**Danio rerio stau1 (Double-stranded RNA-binding protein Staufen homolog 1) [A0A8M1PJS2]**

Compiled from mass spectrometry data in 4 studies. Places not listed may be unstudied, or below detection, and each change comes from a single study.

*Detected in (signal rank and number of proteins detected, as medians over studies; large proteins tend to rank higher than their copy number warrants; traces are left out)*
- PAC2 cells: rank 2000 of 6400 (1 study)
- liver: rank 2600 of 5200 (1 study)
- larval trunk: rank 2700 of 5700 (1 study)
- larva: rank 3900 of 6000 (1 study)